Macaca fascicularis Methylmalonyl-CoA mutase, mitochondrial (MMUT)

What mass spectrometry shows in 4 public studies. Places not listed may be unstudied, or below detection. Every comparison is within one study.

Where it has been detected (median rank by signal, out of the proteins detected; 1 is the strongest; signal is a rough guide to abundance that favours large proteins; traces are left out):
• liver  rank 300 of 4300 (1 study)
• spinal cord  rank 1300 of 5200 (1 study)
• cerebral cortex  rank 1500 of 5300 (1 study)
• sperm  rank 880 of 1500 (1 study)

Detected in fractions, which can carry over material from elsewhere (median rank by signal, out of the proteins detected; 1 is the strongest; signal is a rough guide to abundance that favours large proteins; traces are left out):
• cerebral cortex, synaptosomes  rank 1300 of 7900 (1 study)